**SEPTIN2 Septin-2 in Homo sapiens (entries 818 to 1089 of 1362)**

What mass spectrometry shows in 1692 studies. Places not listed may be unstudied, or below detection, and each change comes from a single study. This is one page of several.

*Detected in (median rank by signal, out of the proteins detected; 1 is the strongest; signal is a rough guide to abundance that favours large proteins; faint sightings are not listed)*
- jejunal enterocytes — rank 1300 of 6200 (1 study)
- JHOC-5 cells — rank 1300 of 6900 (2 studies, 300 to 2400)
- coronary artery — rank 490 of 880 (1 study)
- LNCaP AI cells — rank 1400 of 6700 (1 study)
- urothelial tumor cells — rank 1000 of 3700 (1 study)
- heart — rank 870 of 2800 (5 studies, 610 to 980)
- esophagus — rank 880 of 2800 (6 studies, 610 to 1200)
- HEK293T cells (Homo sapiens with Human immunodeficiency virus 2) — rank 480 of 820 (1 study)
- duodenum — rank 620 of 1300 (2 studies, 510 to 730)
- gastric tumor tissue immune cells — rank 690 of 1600 (1 study)
- primary hepatocytes — rank 1200 of 4900 (3 studies, 1200 to 1300)
- stratum corneum — rank 1000 of 3500 (1 study)
- 3D intestinal model (Homo sapiens with Entamoeba histolytica) — rank 610 of 1200 (1 study)
- follicular fluid — rank 550 of 980 (1 study)
- gingival crevicular fluid (Homo sapiens with microbial community) — rank 870 of 2500 (1 study)
- N/TERT-1 keratinocytes — rank 1500 of 6900 (1 study)
- small intestine epithelium — rank 530 of 890 (1 study)
- 3D intestinal model — rank 590 of 1100 (1 study)
- bronchoalveolar lavage fluid — rank 770 of 1800 (3 studies, 570 to 1300)
- colorectal adenoma — rank 1300 of 5200 (2 studies, 1100 to 1500)
- SCC-25 cells — rank 1000 of 3300 (1 study)
- OCI-AML3 cells — rank 1300 of 5100 (2 studies)
- adipocytes — rank 1100 of 3700 (2 studies, 710 to 1600)
- Flp-In T-REx 293 cells — rank 1700 of 8300 (1 study)
- B cells — rank 920 of 2400 (2 studies, 520 to 1300)
- epithelium overlying fibroblastic foci — rank 940 of 2500 (1 study)
- intervertebral disc — rank 700 of 1400 (1 study)
- HCC38 cells — rank 580 of 960 (1 study)
- MDA-MB-435 cells — rank 850 of 2000 (1 study)
- thrombus — rank 800 of 1800 (2 studies, 330 to 1300)
- mammary xenograft tumor (Homo sapiens with Mus musculus) — rank 1700 of 8100 (1 study)
- 2-cell embryo — rank 1500 of 6100 (1 study)
- pelvis — rank 1400 of 5400 (1 study)
- bladder cancer cell lines — rank 1400 of 4900 (1 study)
- tear fluid and conjunctival cells — rank 640 of 1100 (1 study)
- C3A cells — rank 1200 of 3400 (1 study)
- HD-MB03 cells — rank 1300 of 4300 (2 studies, 710 to 1900)
- cortical plate — rank 1000 of 2600 (1 study)
- vertebra — rank 1500 of 5700 (1 study)
- embryo — rank 690 of 1200 (1 study)
- MCF7-TR cells — rank 710 of 1300 (1 study)
- skull — rank 1300 of 4200 (2 studies, 1200 to 1400)
- cerebrospinal fluid — rank 640 of 1000 (1 study)
- BT12 cells — rank 980 of 2400 (1 study)
- SiHa cells — rank 770 of 1400 (1 study)
- kidney tubules — rank 1400 of 5000 (1 study)
- SNU-475 cells — rank 660 of 1000 (1 study)
- HCT-15 cells — rank 1600 of 5900 (2 studies, 650 to 2500)
- pancreatic ductal adenocarcinoma cells — rank 790 of 1400 (1 study)
- gastric tumor tissue — rank 810 of 1500 (1 study)
- alveoli — rank 790 of 1400 (1 study)
- bile — rank 960 of 2000 (2 studies, 570 to 1300)
- small airway — rank 1100 of 2600 (1 study)
- hepatocytes — rank 1300 of 3500 (7 studies, 1200 to 1500)
- H1944 cells — rank 1100 of 2700 (1 study)
- skull bone marrow — rank 1400 of 4300 (1 study)
- hepatocyte spheroids — rank 1200 of 3200 (3 studies, 1000 to 1300)
- soleus muscle — rank 1500 of 4700 (2 studies, 1300 to 1600)
- K029A cells — rank 1800 of 6600 (1 study)
- myocardium — rank 1200 of 2800 (1 study)
- D283 Med cells — rank 2200 of 9600 (1 study)
- PEO1 cells — rank 1800 of 6300 (1 study)
- surgical drain fluid — rank 940 of 1700 (1 study)
- LN-18 cells — rank 1100 of 2300 (1 study)
- uterine fluid — rank 1100 of 2400 (1 study)
- maternal-fetal contact region — rank 810 of 1200 (1 study)
- tubulointerstitium — rank 850 of 1300 (1 study)
- blood neutrophils — rank 1500 of 3800 (9 studies, middle half 890 to 1600)
- OV231 cells — rank 2100 of 7200 (1 study)
- skeletal muscle — rank 1200 of 2400 (13 studies, middle half 950 to 1200)
- intracellular in epithelial cells (Pseudomonas aeruginosa with Homo sapiens) — rank 1600 of 4200 (1 study)
- skeletal muscle fibers — rank 1200 of 2200 (1 study)
- RMG-1 cells — rank 1300 of 2500 (1 study)
- RERF-LC-KJ cells — rank 1500 of 3300 (1 study)
- neutrophils — rank 1500 of 3100 (4 studies, 650 to 1900)
- Purkinje cells — rank 1600 of 3400 (1 study)
- intestine — rank 1300 of 2400 (2 studies)
- sputum — rank 1300 of 2200 (2 studies, 950 to 1600)
- OCI cells — rank 1500 of 2900 (1 study)
- sperm — rank 1900 of 5000 (5 studies, 1100 to 2800)
- pelvis bone marrow — rank 2100 of 5500 (1 study)
- type 1 skeletal muscle fibers — rank 1200 of 1900 (1 study)
- blood — rank 1600 of 3400 (1 study)
- naive B cells — rank 1200 of 1800 (1 study)
- low-density neutrophils — rank 1700 of 3200 (1 study)
- type 2 skeletal muscle fibers — rank 1300 of 1900 (1 study)
- vertebra bone marrow — rank 2400 of 5400 (1 study)
- germinal vesicle oocytes — rank 2800 of 6000 (1 study)
- SaOS-2 cells — rank 3300 of 7000 (1 study)
- blastocyst — rank 3100 of 5800 (1 study)
- MFM223 and MDA-MB-231 cells — rank 3900 of 6900 (1 study)

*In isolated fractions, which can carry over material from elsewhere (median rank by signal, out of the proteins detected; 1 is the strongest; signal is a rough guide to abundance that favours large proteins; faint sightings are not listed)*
- MDA-MB-231 cells, mitochondria — rank 47 of 2100 (1 study)
- fibroblasts, organelles (Homo sapiens with Murine respirovirus) — rank 120 of 6700 (1 study)
- brain white matter, myelin — rank 110 of 4600 (1 study)
- MCF-12F cells, mitochondria — rank 78 of 2100 (1 study)
- fibroblasts, organelles — rank 140 of 6700 (1 study)
- SK-N-BE(2)-C cells, plasma membrane — rank 120 of 4900 (1 study)
- PANC-1 cells, extracellular vesicles — rank 93 of 2500 (1 study)
- BEAS-2B cells, nucleus — rank 110 of 3600 (1 study)
- NB-EBC1 cells, plasma membrane — rank 140 of 5000 (1 study)
- MDA-MB-231 cells, nucleus — rank 150 of 4600 (1 study)
- frontal cortex, high-speed pellet — rank 73 of 1100 (1 study)
- iPSC-derived cardiac fibroblast matrix, decellularized extracellular matrix — rank 170 of 5700 (1 study)
- fibroblasts, nucleus — rank 190 of 6600 (1 study)
- foreskin fibroblasts, cytoplasm — rank 180 of 5900 (1 study)
- T47D cells, mitochondria — rank 120 of 2100 (1 study)
- IMR-90 cells, soluble fraction — rank 220 of 7100 (1 study)
- fibroblasts, nucleus (Homo sapiens with Murine respirovirus) — rank 220 of 6600 (1 study)
- HCT116 cells, membranes — rank 170 of 3800 (1 study)
- iPSC-derived astrocytes, extracellular vesicles — rank 170 of 3600 (1 study)
- HL-60 cells, nucleus — rank 120 of 1900 (1 study)
- HD-MB03 cells, nucleus — rank 130 of 2200 (1 study)
- virions (Human betaherpesvirus 5 with Homo sapiens) — rank 140 of 2300 (2 studies, 86 to 190)
- HAP1 cells, nucleus — rank 140 of 2400 (1 study)
- glioblastoma cells, mitochondria-associated membranes — rank 250 of 7500 (1 study)
- U2OS cells, microtubule-enriched residue — rank 160 of 2800 (1 study)
- fibroblasts, mitochondria-enriched membranes — rank 170 of 3100 (1 study)
- iPSC-derived astrocytes, extracellular vesicles (Homo sapiens with JC polyomavirus) — rank 180 of 3600 (1 study)
- iPSC-derived motor neurons, synaptosomes — rank 180 of 3300 (1 study)
- NLF cells, plasma membrane — rank 200 of 4300 (1 study)
- spinal cord, synaptoneurosomes — rank 240 of 5500 (1 study)
- MOLM-14 cells, extracellular vesicles — rank 180 of 2800 (1 study)
- NBL-S cells, plasma membrane — rank 240 of 4800 (1 study)
- angular gyrus, Sarkosyl-soluble fraction — rank 230 of 4000 (1 study)
- kidney organoids, cellular fraction — rank 230 of 4100 (1 study)
- cerebral cortex, microvessels — rank 290 of 6100 (1 study)
- IMR-5 cells, plasma membrane — rank 260 of 4500 (1 study)
- HCT116 cells, nucleus — rank 230 of 3500 (3 studies, 200 to 540)
- spinal cord, insoluble fraction — rank 100 of 690 (1 study)
- brain, extracellular vesicles — rank 200 of 2400 (2 studies, 190 to 200)
- fetal cortex cerebroids, cellular CHAPS-soluble fraction — rank 210 of 2700 (1 study)
- Kelly cells, plasma membrane — rank 230 of 3400 (1 study)
- Brodmann area 39 cortex, sarkosyl-insoluble fraction — rank 140 of 1200 (1 study)
- HEK293T cells, gel filtration complex fractions — rank 160 of 1500 (1 study)
- breast adipose tissue, extracellular vesicles — rank 200 of 2300 (1 study)
- brain, total lysate — rank 140 of 1100 (1 study)
- keratinocytes, integrin adhesion complexes — rank 160 of 1500 (1 study)
- NB-19 cells, culture medium — rank 120 of 750 (1 study)
- BLaER1 cells, chromatin — rank 300 of 4800 (1 study)
- Kelly cells, culture medium — rank 120 of 690 (1 study)
- brain microvessels, microvessels — rank 180 of 1600 (1 study)
- KBM-7 cells, chromatin — rank 260 of 3200 (1 study)
- HEK293F cells, cytoplasm — rank 350 of 5700 (1 study)
- MIHA cells, extracellular vesicles — rank 200 of 1800 (1 study)
- cancer-associated myofibroblasts, culture medium — rank 150 of 1000 (1 study)
- white matter, extracellular vesicles — rank 280 of 3500 (1 study)
- WI-26 fibroblasts, culture medium — rank 210 of 2000 (1 study)
- MHCC97L cells, extracellular vesicles — rank 180 of 1500 (1 study)
- trophectoderm stem cells, nanovesicles — rank 220 of 2100 (1 study)
- glioblastoma cells, culture medium — rank 230 of 2300 (2 studies, 220 to 250)
- IMR-90 cells, lysosomes — rank 180 of 1300 (1 study)
- lung, soluble fraction — rank 240 of 2300 (1 study)
- MHCCLM3 cells, extracellular vesicles — rank 200 of 1500 (1 study)
- hippocampus, RIPA buffer extract — rank 340 of 4200 (1 study)
- frontal cortex, aggregate-depleted supernatant — rank 210 of 1500 (1 study)
- U2OS cells, mitochondria — rank 240 of 2100 (1 study)
- JEG-3 cells, extracellular vesicles (Homo sapiens with Zika virus) — rank 220 of 1600 (1 study)
- kidney organoids, extracellular matrix — rank 320 of 3500 (1 study)
- pancreatic cancer cell lines, nucleus — rank 280 of 2800 (1 study)
- U2OS cells, mitochondria-enriched membranes — rank 340 of 3900 (1 study)
- trophectoderm stem cells, extracellular vesicles — rank 260 of 2300 (1 study)
- fetal cortex cerebroids, soluble ECM fraction — rank 300 of 2800 (1 study)
- AC16 cells, extracellular vesicles — rank 250 of 2000 (1 study)
- HEK293T cells, lysosomes — rank 300 of 2700 (1 study)
- HT-29 cells, extracellular vesicles — rank 270 of 2300 (1 study)
- engineered vascular tissue, ECM-enriched extract (guanidine) — rank 510 of 7800 (1 study)
- HUVEC, culture medium — rank 320 of 3100 (1 study)
- BJ fibroblasts, protein aggregates — rank 220 of 1500 (1 study)
- coronary artery endothelial cells, nucleus — rank 200 of 1200 (1 study)
- SH-SY5Y cells, plasma membrane — rank 400 of 4600 (1 study)
- COLO 205 cells, extracellular vesicles — rank 270 of 2100 (1 study)
- HT-29 cells, culture medium — rank 280 of 2200 (1 study)
- prefrontal cortex, large extracellular vesicles — rank 150 of 620 (1 study)
- MCF7 cells, membrane and organelle fraction — rank 260 of 1800 (1 study)
- aortic valve, core matrisome extract — rank 170 of 740 (1 study)
- engineered vascular tissue, soluble extract — rank 560 of 8100 (1 study)
- iPSC-derived astrocytes, culture medium — rank 350 of 3100 (1 study)
- middle frontal gyrus, membranes — rank 260 of 1700 (1 study)
- cancer-associated fibroblasts, culture medium — rank 410 of 4100 (1 study)
- MT-2 cells, culture medium (Homo sapiens with human T-lymphotropic virus 1) — rank 180 of 830 (1 study)
- HEK293F cells, nucleus — rank 460 of 5100 (1 study)
- MDA-MB-231 cells, sheddome supernatant — rank 290 of 2100 (1 study)
- NCCIT cells, membranes — rank 380 of 3400 (1 study)
- SW480 cells, extracellular vesicles — rank 270 of 1600 (2 studies, 260 to 270)
- H1703 cells, culture medium — rank 220 of 1100 (1 study)
- neuroblastoma xenograft, plasma membrane — rank 440 of 4300 (1 study)
- cerebral cortex, synaptoneurosomes — rank 490 of 5400 (1 study)
- HIPEC cells, extracellular vesicles — rank 320 of 2200 (1 study)
- myotubes, culture medium — rank 340 of 2500 (1 study)
- dermis, salt-extractable matrix — rank 170 of 640 (1 study)
- LNCaP cells, extracellular vesicles — rank 420 of 3800 (1 study)
- HBEC34-KT cells, culture medium — rank 480 of 5000 (1 study)
- NGP cells, plasma membrane — rank 500 of 5500 (1 study)
- iPSC-derived cortical neurons, insoluble fraction — rank 390 of 3200 (1 study)
- lung cancer cell lines, culture medium — rank 450 of 4100 (1 study)
- HEK293F cells, microsomes — rank 410 of 3500 (1 study)
- frontal cortex, sarkosyl-insoluble fraction — rank 260 of 1400 (2 studies, 150 to 370)
- skin, cellular extract — rank 270 of 1500 (1 study)
- pancreatic cancer cell lines, culture medium — rank 450 of 4100 (1 study)
- aorta, anion exchange late peak — rank 240 of 1200 (1 study)
- pancreatic cancer cell lines, cell surface — rank 420 of 3600 (1 study)
- ASC52telo cells, extracellular vesicles — rank 430 of 3700 (1 study)
- HEK293 cells, mitochondria — rank 380 of 2900 (5 studies, 210 to 1500)
- colorectal cancer cell lines, culture medium — rank 450 of 4100 (1 study)
- apoptotic bodies, extracellular vesicles — rank 340 of 2200 (1 study)
- LS1034 cells, culture medium — rank 540 of 5700 (1 study)
- NCI-H358 cells in decellularized lung scaffold, extracellular matrix extract (Homo sapiens with Rattus norvegicus) — rank 390 of 3000 (1 study)
- H1650 cells, culture medium — rank 200 of 730 (1 study)
- aorta, whole extract — rank 260 of 1200 (1 study)
- appendix, lysosome-enriched fraction — rank 340 of 2100 (1 study)
- HCT116 cells, culture medium — rank 360 of 2400 (2 studies, 300 to 420)
- C-33 A cells, cytoplasm — rank 350 of 2300 (1 study)
- cerebral cortex, synaptosomes — rank 220 of 840 (1 study)
- HIPEC cells, extracellular vesicles (Homo sapiens with Human betaherpesvirus 5) — rank 360 of 2300 (1 study)
- MIA PaCa-2 cells, soluble fraction — rank 340 of 2000 (1 study)
- JEG-3 cells, extracellular vesicles — rank 310 of 1600 (1 study)
- retina, RIPA buffer extract — rank 510 of 4600 (1 study)
- MDS-L cells, nucleus — rank 370 of 2400 (1 study)
- rhabdomyosarcoma cells, membranes — rank 510 of 4500 (1 study)
- HAP1 cells, mitochondria — rank 400 of 2700 (1 study)
- pancreatic ductal adenocarcinoma cells, secretome — rank 430 of 3100 (1 study)
- COLO 205 cells, culture medium — rank 360 of 2200 (1 study)
- pancreatic stellate cells, culture medium — rank 360 of 2100 (1 study)
- KE-37 cells, centrosomes — rank 430 of 3000 (1 study)
- H522 cells, culture medium — rank 280 of 1300 (1 study)
- SiHa cells, cytoplasm — rank 370 of 2200 (1 study)
- substantia nigra pars compacta, neuromelanin granules — rank 270 of 1200 (1 study)
- HCT116 cells, extracellular vesicles — rank 340 of 1800 (1 study)
- aortic valve, extracellular vesicles — rank 240 of 900 (1 study)
- MDA-MB-231 cells, extracellular vesicles — rank 360 of 2000 (4 studies, 260 to 390)
- platelets, secretome — rank 350 of 1900 (1 study)
- SK-N-AS cells, plasma membrane — rank 530 of 4400 (1 study)
- MCF10A cells, extracellular vesicles — rank 360 of 2100 (1 study)
- HEK293F cells, sucrose cushion pellet — rank 360 of 2000 (1 study)
- metastatic melanoma tissue, extracellular vesicles — rank 630 of 6000 (1 study)
- KM12L4a cells, culture medium — rank 430 of 2700 (1 study)
- KG-1a cells, SMA-resistant membranes — rank 420 of 2700 (1 study)
- Expi293F cells, extracellular vesicles — rank 440 of 2900 (1 study)
- HepG2 cells, mitochondria — rank 340 of 1700 (1 study)
- carotid atherosclerotic plaque, extracellular vesicles — rank 250 of 900 (1 study)
- cingulate gyrus, sarkosyl-insoluble fraction — rank 280 of 1100 (1 study)
- hippocampus, lysis buffer extract — rank 560 of 4300 (1 study)
- spinal microtissues, culture medium — rank 250 of 830 (1 study)
- naive pluripotent stem cells, chromatin — rank 650 of 5600 (1 study)
- LoVo cells, culture medium — rank 400 of 2100 (1 study)
- aorta, heparin cation exchange peak — rank 380 of 1900 (1 study)
- dental pulp stem cells, culture medium — rank 420 of 2300 (1 study)
- HS-5 cells, culture medium — rank 380 of 1900 (1 study)
- adipocytes, culture medium — rank 350 of 1600 (1 study)
- ascites, extracellular vesicles — rank 340 of 1500 (1 study)
- retina, extracellular vesicles — rank 320 of 1300 (1 study)
- U2OS cells, nucleus — rank 360 of 1600 (1 study)
- cerebral cortex, insoluble fraction — rank 310 of 1200 (1 study)
- HEK293 cells, nucleoplasm — rank 540 of 3700 (2 studies, 340 to 750)
- 16HBE14o- cells, extracellular vesicles — rank 310 of 1200 (1 study)
- placenta, extracellular matrix — rank 300 of 1100 (1 study)
- THP-1 cells, culture medium — rank 400 of 2000 (1 study)
- endothelial cells, extracellular vesicles — rank 310 of 1100 (1 study)
- brain microvascular endothelial cells, extracellular vesicles — rank 360 of 1500 (1 study)
- MRC-5 cells, membranes — rank 490 of 2800 (1 study)
- virions (Zaire ebolavirus with Homo sapiens) — rank 540 of 3300 (1 study)
- SH-SY5Y cells, mitochondria — rank 510 of 3000 (1 study)
- A549 cells, nucleus — rank 370 of 1500 (1 study)
- cerebral organoids, extracellular vesicles — rank 330 of 1300 (1 study)
- ARPE-19 cells, extracellular vesicles — rank 390 of 1700 (1 study)
- MEG-01 cells, secretome — rank 460 of 2300 (1 study)
- liver, low-speed pellet — rank 570 of 3600 (1 study)
- SH-SY5Y cells, extracellular neuromelanin-like granules — rank 410 of 1900 (1 study)
- substantia nigra, neuromelanin granules — rank 400 of 1800 (1 study)
- Ewing sarcoma xenograft tumors, plasma membrane (Homo sapiens with Mus musculus) — rank 420 of 1800 (1 study)
- aorta, anion exchange early peak — rank 330 of 1200 (1 study)
- blood plasma, depleted of abundant proteins — rank 580 of 3500 (2 studies, 440 to 720)